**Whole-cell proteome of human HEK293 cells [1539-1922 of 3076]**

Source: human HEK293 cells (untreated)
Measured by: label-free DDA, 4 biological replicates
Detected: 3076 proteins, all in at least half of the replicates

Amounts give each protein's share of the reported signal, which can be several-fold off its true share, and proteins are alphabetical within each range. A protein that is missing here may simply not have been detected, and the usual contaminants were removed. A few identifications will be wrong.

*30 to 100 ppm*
symbol	name
AAAS	Aladin
AARS2	Alanine--tRNA ligase, mitochondrial
ACAD9	Complex I assembly factor ACAD9, mitochondrial
ACO1	Cytoplasmic aconitate hydratase
ACOX1	Peroxisomal acyl-coenzyme A oxidase 1
ACSL3	Fatty acid CoA ligase Acsl3
ACTR1B	Beta-centractin
ADPRS	ADP-ribosylhydrolase ARH3
AFG3L2	Mitochondrial inner membrane m-AAA protease component AFG3L2
AGL	Glycogen debranching enzyme
AK4	Adenylate kinase 4, mitochondrial
AKAP1	A-kinase anchor protein 1, mitochondrial
AKAP12	A-kinase anchor protein 12
ALDH1A2	Retinal dehydrogenase 2
ALDH5A1	Succinate-semialdehyde dehydrogenase, mitochondrial
ANAPC7	Anaphase-promoting complex subunit 7
AP1G1	AP-1 complex subunit gamma-1
AP1M1	AP-1 complex subunit mu-1
AP2A2	AP-2 complex subunit alpha-2
AP2S1	AP-2 complex subunit sigma
ARFGAP1	ADP-ribosylation factor GTPase-activating protein 1
ARFIP1	Arfaptin-1
ARFIP2	Arfaptin-2
ARL2	ADP-ribosylation factor-like protein 2
ASPH	Aspartyl/asparaginyl beta-hydroxylase
ATP6V1D	V-type proton ATPase subunit D
B4GAT1	Beta-1,4-glucuronyltransferase 1
BAG2	BAG family molecular chaperone regulator 2
BLVRB	Flavin reductase (NADPH)
BRD2	Bromodomain-containing protein 2
BRK1	Protein BRICK1
C8orf33	UPF0488 protein C8orf33
CADM1	Cell adhesion molecule 1
CAPN1	Calpain-1 catalytic subunit
CAPN2	Calpain-2 catalytic subunit
CARS1	Cysteine--tRNA ligase, cytoplasmic
CASK	Peripheral plasma membrane protein CASK
CAST	Calpastatin
CBFB	Core-binding factor subunit beta
CBX1	Chromobox protein homolog 1
CCNA2	Cyclin-A2
CD276	CD276 antigen
CD2BP2	CD2 antigen cytoplasmic tail-binding protein 2
CDC123	Translation initiation factor eIF2 assembly protein
CDC27	Cell division cycle protein 27 homolog
CDK2	Cyclin-dependent kinase 2
CDK5	Cyclin-dependent kinase 5
CEP170	Centrosomal protein of 170 kDa
CFAP20	Cilia- and flagella-associated protein 20
CGGBP1	CGG triplet repeat-binding protein 1
CHAC2	Glutathione-specific gamma-glutamylcyclotransferase 2
CHERP	Calcium homeostasis endoplasmic reticulum protein
CHMP1A	Charged multivesicular body protein 1a
CHMP2B	Charged multivesicular body protein 2b
CHMP4B	Charged multivesicular body protein 4b
CLINT1	Clathrin interactor 1
CLPB	Mitochondrial disaggregase
CLPTM1	Putative lipid scramblase CLPTM1
CNOT1	CCR4-NOT transcription complex subunit 1
COA7	Cytochrome c oxidase assembly factor 7
COASY	Bifunctional coenzyme A synthase
COMT	Catechol O-methyltransferase
COPG2	Coatomer subunit gamma-2
COPS5	COP9 signalosome complex subunit 5
COPS7A	COP9 signalosome complex subunit 7a
COPS7B	COP9 signalosome complex subunit 7b
COX6B1	Cytochrome c oxidase subunit 6B1
CSTF1	Cleavage stimulation factor subunit 1
CTBP1	C-terminal-binding protein 1
CTBP2	C-terminal-binding protein 2
CUL2	Cullin-2
DCAF7	DDB1- and CUL4-associated factor 7
DCTN4	Dynactin subunit 4
DDRGK1	DDRGK domain-containing protein 1
DDX20	Probable ATP-dependent RNA helicase DDX20
DDX23	Probable ATP-dependent RNA helicase DDX23
DDX27	Probable ATP-dependent RNA helicase DDX27
DECR1	2,4-dienoyl-CoA reductase [(3E)-enoyl-CoA-producing], mitochondrial
DHRS7	Dehydrogenase/reductase SDR family member 7
DHX16	Pre-mRNA-splicing factor ATP-dependent RNA helicase DHX16
DHX30	ATP-dependent RNA helicase DHX30
DNAJA3	DnaJ homolog subfamily A member 3, mitochondrial
DNAJB12	DnaJ homolog subfamily B member 12
DNTTIP2	Deoxynucleotidyltransferase terminal-interacting protein 2
DPH5	Diphthine methyl ester synthase
DPYSL5	Dihydropyrimidinase-related protein 5
ECI2	Enoyl-CoA delta isomerase 2
EHD4	EH domain-containing protein 4
EIF2B2	Translation initiation factor eIF2B subunit beta
EMC2	ER membrane protein complex subunit 2
EMC7	Endoplasmic reticulum membrane protein complex subunit 7
EPB41	Protein 4.1
EPB41L3	Band 4.1-like protein 3
ERGIC1	Endoplasmic reticulum-Golgi intermediate compartment protein 1
EXOSC10	Exosome complex component 10
EXOSC6	Exosome complex component MTR3
FAM98A	Protein FAM98A
FANCI	Fanconi anemia group I protein
FDX1	Adrenodoxin, mitochondrial
FLII	Protein flightless-1 homolog
FNTA	Protein farnesyltransferase/geranylgeranyltransferase type-1 subunit alpha
FXR2	RNA-binding protein FXR2
GALK1	Galactokinase
GAMT	Guanidinoacetate N-methyltransferase
GATAD2A	Transcriptional repressor p66-alpha
GATAD2B	Transcriptional repressor p66-beta
GCLM	Glutamate--cysteine ligase regulatory subunit
GET4	Golgi to ER traffic protein 4 homolog
GFUS	GDP-L-fucose synthase
GGH	Gamma-glutamyl hydrolase
GINS3	DNA replication complex GINS protein PSF3
GMPPB	Mannose-1-phosphate guanylyltransferase catalytic subunit beta
GNG12	Guanine nucleotide-binding protein G(I)/G(S)/G(O) subunit gamma-12
GNPNAT1	Glucosamine 6-phosphate N-acetyltransferase
GOLGB1	Golgin subfamily B member 1
GPD2	Glycerol-3-phosphate dehydrogenase, mitochondrial
GPKOW	G-patch domain and KOW motifs-containing protein
GPN1	GPN-loop GTPase 1
GSK3B	Glycogen synthase kinase-3 beta
GSTM2	Glutathione S-transferase Mu 2
GTF2B	Transcription initiation factor IIB
GTF2F2	General transcription factor IIF subunit 2
HCCS	Holocytochrome c-type synthase
HDDC3	Guanosine-3',5'-bis(diphosphate) 3'-pyrophosphohydrolase MESH1
HECTD1	E3 ubiquitin-protein ligase HECTD1
HEXIM1	Protein HEXIM1
HGS	Hepatocyte growth factor-regulated tyrosine kinase substrate
HK1	Hexokinase-1
HK2	Hexokinase-2
HMGN1	Non-histone chromosomal protein HMG-14
HNRNPUL2	Heterogeneous nuclear ribonucleoprotein U-like protein 2
HSPBP1	Hsp70-binding protein 1
IDH2	Isocitrate dehydrogenase [NADP], mitochondrial
IGF2BP2	Insulin-like growth factor 2 mRNA-binding protein 2
IKBIP	Inhibitor of nuclear factor kappa-B kinase-interacting protein
IMP3	U3 small nucleolar ribonucleoprotein protein IMP3
IMPDH1	Inosine-5'-monophosphate dehydrogenase 1
IPO8	Importin-8
IRGQ	Immunity-related GTPase family Q protein
IST1	IST1 homolog
ITGB1	Integrin beta-1
KDM1A	Lysine-specific histone demethylase 1A
KIF2A	Kinesin-like protein KIF2A
KLC1	Kinesin light chain 1
KPNA3	Importin subunit alpha-4
KYAT3	Kynurenine--oxoglutarate transaminase 3
LAMP2	Lysosome-associated membrane glycoprotein 2
LAMTOR1	Ragulator complex protein LAMTOR1
LAMTOR3	Ragulator complex protein LAMTOR3
LARP1	La-related protein 1
LARP4B	La-related protein 4B
LIMA1	LIM domain and actin-binding protein 1
LIPA	Lysosomal acid lipase/cholesteryl ester hydrolase
LRBA	Lipopolysaccharide-responsive and beige-like anchor protein
LUC7L	Putative RNA-binding protein Luc7-like 1
LYRM7	Complex III assembly factor LYRM7
LZTFL1	Leucine zipper transcription factor-like protein 1
MAP1B	Microtubule-associated protein 1B
MAVS	Mitochondrial antiviral-signaling protein
MCCC2	Methylcrotonoyl-CoA carboxylase beta chain, mitochondrial
METAP1	Methionine aminopeptidase 1
MGST1	Microsomal glutathione S-transferase 1
MKI67	Proliferation marker protein Ki-67
MMAB	Corrinoid adenosyltransferase MMAB
MOGS	Mannosyl-oligosaccharide glucosidase
MORF4L2	Mortality factor 4-like protein 2
MPG	DNA-3-methyladenine glycosylase
MRPL14	Large ribosomal subunit protein uL14m
MRPL15	Large ribosomal subunit protein uL15m
MRPL19	Large ribosomal subunit protein bL19m
MRPL37	Large ribosomal subunit protein mL37
MRPL4	Large ribosomal subunit protein uL4m
MRPL46	Large ribosomal subunit protein mL46
MRPL53	Large ribosomal subunit protein mL53
MRPS18B	Small ribosomal subunit protein mS40
MRPS28	Small ribosomal subunit protein bS1m
MRPS31	Small ribosomal subunit protein mS31
MRPS34	Small ribosomal subunit protein mS34
MRPS35	Small ribosomal subunit protein mS35
MRPS7	Small ribosomal subunit protein uS7m
MRPS9	Small ribosomal subunit protein uS9m
MSH6	DNA mismatch repair protein Msh6
MTA1	Metastasis-associated protein MTA1
MTDH	Protein LYRIC
MTX1	Metaxin-1
NADK2	NAD kinase 2, mitochondrial
NCDN	Neurochondrin
NCLN	BOS complex subunit NCLN
NDRG3	Protein NDRG3
NDUFA10	NADH dehydrogenase [ubiquinone] 1 alpha subcomplex subunit 10, mitochondrial
NDUFA9	NADH dehydrogenase [ubiquinone] 1 alpha subcomplex subunit 9, mitochondrial
NDUFAF4	NADH dehydrogenase [ubiquinone] 1 alpha subcomplex assembly factor 4
NDUFB9	NADH dehydrogenase [ubiquinone] 1 beta subcomplex subunit 9
NDUFV1	NADH dehydrogenase [ubiquinone] flavoprotein 1, mitochondrial
NFU1	NFU1 iron-sulfur cluster scaffold homolog, mitochondrial
NIF3L1	NIF3-like protein 1
NLE1	Notchless protein homolog 1
NLN	Neurolysin, mitochondrial
NMD3	60S ribosomal export protein NMD3
NNT	NAD(P) transhydrogenase, mitochondrial
NOB1	RNA-binding protein NOB1
NOC2L	Nucleolar complex protein 2 homolog
NOP56	Nucleolar protein 56
NOSIP	Nitric oxide synthase-interacting protein
NRDC	Nardilysin
NUBP2	Cytosolic Fe-S cluster assembly factor NUBP2
NUDCD2	NudC domain-containing protein 2
NUDCD3	NudC domain-containing protein 3
NUDT1	Oxidized purine nucleoside triphosphate hydrolase
NUP107	Nuclear pore complex protein Nup107
NUP153	Nuclear pore complex protein Nup153
NUP155	Nuclear pore complex protein Nup155
NUP214	Nuclear pore complex protein Nup214
NUP37	Nucleoporin Nup37
NUP54	Nucleoporin p54
NUP58	Nucleoporin p58/p45
NXF1	Nuclear RNA export factor 1
OGA	Protein O-GlcNAcase
OTUD6B	Deubiquitinase OTUD6B
OXCT1	Succinyl-CoA:3-ketoacid coenzyme A transferase 1, mitochondrial
OXSR1	Serine/threonine-protein kinase OSR1
P4HA1	Prolyl 4-hydroxylase subunit alpha-1
PALS2	Protein PALS2
PAPSS1	Bifunctional 3'-phosphoadenosine 5'-phosphosulfate synthase 1
PCYOX1	Prenylcysteine oxidase 1
PDCD10	Programmed cell death protein 10
PDLIM5	PDZ and LIM domain protein 5
PEX19	Peroxisomal biogenesis factor 19
PFKM	ATP-dependent 6-phosphofructokinase, muscle type
PKN2	Serine/threonine-protein kinase N2
PLD3	5'-3' exonuclease PLD3
PLRG1	Pleiotropic regulator 1
PNN	Pinin
PNO1	RNA-binding protein PNO1
PNPO	Pyridoxine-5'-phosphate oxidase
PNPT1	Polyribonucleotide nucleotidyltransferase 1, mitochondrial
POFUT1	GDP-fucose protein O-fucosyltransferase 1
POLA1	DNA polymerase alpha catalytic subunit
POLE4	DNA polymerase epsilon subunit 4
POLR2B	DNA-directed RNA polymerase II subunit RPB2
POLR2C	DNA-directed RNA polymerase II subunit RPB3
POLR2J3/POLR2J2/POLR2J	DNA-directed RNA polymerase II subunit RPB11-b2
POLR2L	DNA-directed RNA polymerases I, II, and III subunit RPABC5
PPM1F	Protein phosphatase 1F
PPME1	Protein phosphatase methylesterase 1
PPP2R1B	Serine/threonine-protein phosphatase 2A 65 kDa regulatory subunit A beta isoform
PPP2R5D	Serine/threonine-protein phosphatase 2A 56 kDa regulatory subunit delta isoform
PPP4R3A	Serine/threonine-protein phosphatase 4 regulatory subunit 3A
PPP6C	Serine/threonine-protein phosphatase 6 catalytic subunit
PRCC	Proline-rich protein PRCC
PREB	Guanine nucleotide-exchange factor SEC12
PREPL	Prolyl endopeptidase-like
PRKACA/PRKACB	cAMP-dependent protein kinase catalytic subunit alpha
PRMT3	Protein arginine N-methyltransferase 3
PRRC1	Protein PRRC1
PSMD9	26S proteasome non-ATPase regulatory subunit 9
PSME3IP1	PSME3-interacting protein
PSMG3	Proteasome assembly chaperone 3
PSPH	Phosphoserine phosphatase
PTGES2	Prostaglandin E synthase 2
PTP4A2	Protein tyrosine phosphatase type IVA 2
PTPN1	Tyrosine-protein phosphatase non-receptor type 1
PTPN11	Tyrosine-protein phosphatase non-receptor type 11
PTRH2	Peptidyl-tRNA hydrolase 2, mitochondrial
PURA	Transcriptional activator protein Pur-alpha
PUS1	Pseudouridylate synthase 1 homolog
PUS7	Pseudouridylate synthase 7 homolog
PYGB	Glycogen phosphorylase, brain form
PYM1	Partner of Y14 and mago
RAB4A	Ras-related protein Rab-4A
RAB8A	Ras-related protein Rab-8A
RAP1GDS1	Rap1 GTPase-GDP dissociation stimulator 1
RBM10	RNA-binding protein 10
RBM17	Splicing factor 45
RBM26	RNA-binding protein 26
RBM42	RNA-binding protein 42
RECQL	ATP-dependent DNA helicase Q1
RELA	Transcription factor p65
RFC4	Replication factor C subunit 4
RLIG1	RNA ligase 1
RNASEH2B	Ribonuclease H2 subunit B
RNASEH2C	Ribonuclease H2 subunit C
RNF114	E3 ubiquitin-protein ligase RNF114
RNF126	E3 ubiquitin-protein ligase RNF126
RNF138	E3 ubiquitin-protein ligase RNF138
RNF20	E3 ubiquitin-protein ligase BRE1A
RNF40	E3 ubiquitin-protein ligase BRE1B
RNPS1	RNA-binding protein with serine-rich domain 1
RPAP3	RNA polymerase II-associated protein 3
RPIA	Ribose-5-phosphate isomerase
RPL7L1	Ribosomal protein uL30-like
RPS6KA3	Ribosomal protein S6 kinase alpha-3
RRP1	Ribosomal RNA processing protein 1 homolog A
RRP1B	Ribosomal RNA processing protein 1 homolog B
RSU1	Ras suppressor protein 1
RTCA	RNA 3'-terminal phosphate cyclase
S100A13	Protein S100-A13
SAMHD1	Deoxynucleoside triphosphate triphosphohydrolase SAMHD1
SCML2	Sex comb on midleg-like protein 2
SCPEP1	Retinoid-inducible serine carboxypeptidase
SCRIB	Protein scribble homolog
SEC11A	Signal peptidase complex catalytic subunit SEC11A
SEC23B	Protein transport protein Sec23B
SEC23IP	SEC23-interacting protein
SEC24C	Protein transport protein Sec24C
SEC63	Translocation protein SEC63 homolog
SEH1L	Nucleoporin SEH1
SEPTIN9	Septin-9
SF3B5	Splicing factor 3B subunit 5
SGTB	Small glutamine-rich tetratricopeptide repeat-containing protein beta
SHPK	Sedoheptulokinase
SLC25A4	ADP/ATP translocase 1
SLC35F2	Solute carrier family 35 member F2
SLK	STE20-like serine/threonine-protein kinase
SMARCA4	SWI/SNF-related matrix-associated actin-dependent regulator of chromatin subfamily A member 4
SMARCB1	SWI/SNF-related matrix-associated actin-dependent regulator of chromatin subfamily B member 1
SMC1A	Structural maintenance of chromosomes protein 1A
SMC3	Structural maintenance of chromosomes protein 3
SMN1	Survival motor neuron protein
SNAPIN	SNARE-associated protein Snapin
SNRNP40	U5 small nuclear ribonucleoprotein 40 kDa protein
SNX1	Sorting nexin-1
SNX12	Sorting nexin-12
SNX17	Sorting nexin-17
SNX6	Sorting nexin-6
SPAG9	C-Jun-amino-terminal kinase-interacting protein 4
SPTLC1	Serine palmitoyltransferase 1
SSNA1	Microtubule nucleation factor SSNA1
SSU72	RNA polymerase II subunit A C-terminal domain phosphatase SSU72
STAG2	Cohesin subunit SA-2
STAT1	Signal transducer and activator of transcription 1-alpha/beta
STT3B	Dolichyl-diphosphooligosaccharide--protein glycosyltransferase subunit STT3B
STX7	Syntaxin-7
SUCLG2	Succinate--CoA ligase [GDP-forming] subunit beta, mitochondrial
SUPT16H	FACT complex subunit SPT16
SYF2	Pre-mRNA-splicing factor SYF2
TACC3	Transforming acidic coiled-coil-containing protein 3
TACO1	Translational activator of cytochrome c oxidase 1
TARS2	Threonine--tRNA ligase, mitochondrial
TAX1BP3	Tax1-binding protein 3
TBC1D4	TBC1 domain family member 4
TBL2	Transducin beta-like protein 2
TERF2IP	Telomeric repeat-binding factor 2-interacting protein 1
THUMPD3	tRNA (guanine(6)-N(2))-methyltransferase THUMP3
TIA1	Cytotoxic granule associated RNA binding protein TIA1
TLE1	Transducin-like enhancer protein 1
TM9SF2	Transmembrane 9 superfamily member 2
TMCO1	Calcium load-activated calcium channel
TMEM43	Transmembrane protein 43
TMOD3	Tropomodulin-3
TNPO3	Transportin-3
TOR1AIP1	Torsin-1A-interacting protein 1
TPP1	Tripeptidyl-peptidase 1
TSG101	Tumor susceptibility gene 101 protein
TST	Thiosulfate sulfurtransferase
TUBG1/TUBG2	Tubulin gamma-1 chain
TXLNG	Gamma-taxilin
U2SURP	U2 snRNP-associated SURP motif-containing protein
UBA5	Ubiquitin-like modifier-activating enzyme 5
UBE2V2	Ubiquitin-conjugating enzyme E2 variant 2
UBFD1	Ubiquitin domain-containing protein UBFD1
UBL4A	Ubiquitin-like protein 4A
UBL5	Ubiquitin-like protein 5
UBLCP1	Ubiquitin-like domain-containing CTD phosphatase 1
UBQLN2	Ubiquilin-2
UBR5	E3 ubiquitin-protein ligase UBR5
UBTF	Nucleolar transcription factor 1
UHRF1	E3 ubiquitin-protein ligase UHRF1
UNC45A	Protein unc-45 homolog A
UPF3B	Regulator of nonsense transcripts 3B
USP9X	Ubiquitin carboxyl-terminal hydrolase 9X
UTP14A	U3 small nucleolar RNA-associated protein 14 homolog A
UTP20	Small subunit processome component 20 homolog
WBP11	WW domain-binding protein 11
WDR44	WD repeat-containing protein 44
XIAP	E3 ubiquitin-protein ligase XIAP
YARS2	Tyrosine--tRNA ligase, mitochondrial
YKT6	Synaptobrevin homolog YKT6
YME1L1	ATP-dependent zinc metalloprotease YME1L1
YTHDF3	YTH domain-containing family protein 3
ZC3HAV1	Zinc finger CCCH-type antiviral protein 1
ZFR	Zinc finger RNA-binding protein
ZNF503	Zinc finger protein 503
ZPR1	Zinc finger protein ZPR1